Rattus norvegicus Dpy30 (Protein dpy-30 homolog)

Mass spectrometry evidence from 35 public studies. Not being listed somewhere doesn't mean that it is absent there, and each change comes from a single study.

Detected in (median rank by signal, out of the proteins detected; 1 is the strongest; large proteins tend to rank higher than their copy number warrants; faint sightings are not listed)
spleen: no. 500 of 2600 (1 study)
RCS cells: no. 740 of 3400 (1 study)
lung: no. 990 of 5100 (3 studies, 980 to 2200)
PC12 cells: no. 1100 of 3700 (2 studies, 750 to 1500)
atrial cardiomyocytes: no. 1200 of 4400 (1 study)
ovary: no. 1000 of 2400 (1 study)
INS-1 cells: no. 1700 of 4600 (1 study)
testis: no. 1500 of 3000 (4 studies, 1200 to 1800)
INS-1 832/13 cells: no. 1500 of 3200 (1 study)
kidney: no. 1800 of 4000 (6 studies, 1500 to 3000)
heart ventricle: no. 1400 of 2100 (1 study)
brain: no. 1600 of 2800 (4 studies, 1500 to 1700)
liver: no. 1700 of 3100 (2 studies, 850 to 2600)
medial prefrontal cortex: no. 2100 of 4500 (1 study)
thymus: no. 1900 of 3800 (1 study)
kidney tubules: no. 2600 of 5900 (1 study)
hippocampus: no. 2700 of 6400 (4 studies, 1700 to 3900)
cortical neurons: no. 2400 of 4700 (1 study)
cardiomyocytes: no. 2200 of 4000 (1 study)
cerebellum molecular layer: no. 2600 of 5100 (1 study)
heart: no. 2500 of 4200 (2 studies, 1100 to 3900)
nucleus accumbens: no. 2600 of 4600 (1 study)
neurointermediate lobe of pituitary: no. 3500 of 7800 (1 study)
spinal cord: no. 3300 of 6900 (2 studies, 2200 to 4400)
right ventricle: no. 3100 of 5300 (1 study)
glomerulus: no. 3400 of 6200 (1 study)
cerebellar white matter: no. 3200 of 4900 (1 study)
right atrium: no. 3900 of 5700 (1 study)
left atrium: no. 3900 of 5600 (1 study)

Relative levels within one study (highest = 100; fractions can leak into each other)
spleen 100, lung 38, testis 34, brain 21, down to liver 10
testis 100, lung 71, kidney 44, skeletal muscle 20

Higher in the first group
thapsigargin 200 nM (24 h) vs untreated [rat INS-1E insulinoma cells]: 2x (n=2)

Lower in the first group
angiotumoroid (tumor cells plus microvascular fragments) vs tumor cell spheroid [angiotumoroids of primary rat breast tumor cells co-cultured with adipose-derived microvascular fragments in low-attachment culture vs spheroids of primary rat breast tumor cells grown in low-attachment culture]: 1.6x (n=4)

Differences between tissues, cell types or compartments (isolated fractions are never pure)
C6 glioma cells vs astrocytes [Rattus norvegicus]: 1.8x higher (n=11)
kidney vs lung [Rattus norvegicus]: 2.6x lower (n=8, technical repeats)
liver vs brain [Rattus norvegicus]: 2.3x lower (n=8, technical repeats)
lung vs kidney [Rattus norvegicus]: 1.5x higher (n=4)
testis vs liver, both fresh frozen [Rattus norvegicus]: 2.8x higher (n=4)
testis vs kidney [Rattus norvegicus]: 2.4x higher (n=4)